Title: Escherichia coli recG (ATP-dependent DNA helicase RecG)

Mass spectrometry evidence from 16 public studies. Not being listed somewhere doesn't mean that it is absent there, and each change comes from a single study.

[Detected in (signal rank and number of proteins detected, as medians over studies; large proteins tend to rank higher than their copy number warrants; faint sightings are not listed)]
cultured cells (Escherichia coli with Escherichia virus T7) — rank 1400 of 2700 (1 study)
cultured cells — rank 1200 of 2200 (13 studies, middle half 880 to 1300)

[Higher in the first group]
relA spoT double mutant vs wild type — Escherichia coli MG1655 cultures grown to mid-log phase — 2.1× (n=3)
early stationary phase vs exponential phase — OOPS interphase (protein-RNA adducts) from UV-cross-linked Escherichia coli K-12 DH5α cells grown in M9LB medium — 1.4× (n=3)
lon E240K suppressor vs rnpA49 parent, both at 30 C — Escherichia coli K-12 MG1655 cultures — 1.3× (n=2)
5x rnpA49 amplification vs rnpA49 parent, both at 30 C — Escherichia coli K-12 MG1655 cultures — 1.5× (n=2)
5x rnpA49 amplification vs rnpA49 parent, both at 40 C — Escherichia coli K-12 MG1655 cultures — 1.8× (n=2)

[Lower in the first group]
norvaline added vs no addition, editing-deficient IleRS with clpB deletion — Escherichia coli K-12 cells — 1.6× (n=4)